== DUF5655 domain-containing protein (BT_4536) in Bacteroides thetaiotaomicron ==

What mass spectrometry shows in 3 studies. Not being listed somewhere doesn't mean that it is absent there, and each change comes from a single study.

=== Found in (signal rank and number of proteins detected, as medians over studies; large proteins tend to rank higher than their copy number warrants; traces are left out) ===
• cultured cells (Bacteroides thetaiotaomicron with Agathobacter rectalis)  no. 270 of 2000 (1 study)
• cultured cells  no. 380 of 2100 (2 studies, 280 to 490)

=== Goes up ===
• Bacteroides thetaiotaomicron VPI-5482 cultures in minimal medium | egg-white protein vs glucose as sole carbon source | 1.9-fold (n=3)
• Bacteroides thetaiotaomicron VPI-5482 cultures in minimal medium | mucin vs glucose as sole carbon source | 2.5-fold (n=3)
• Bacteroides thetaiotaomicron VPI-5482 cultures in minimal medium | soy protein vs glucose as sole carbon source | 3.1-fold (n=3)
• Bacteroides thetaiotaomicron VPI-5482 cultures in minimal medium | yeast protein vs glucose as sole carbon source | 2.8-fold (n=3)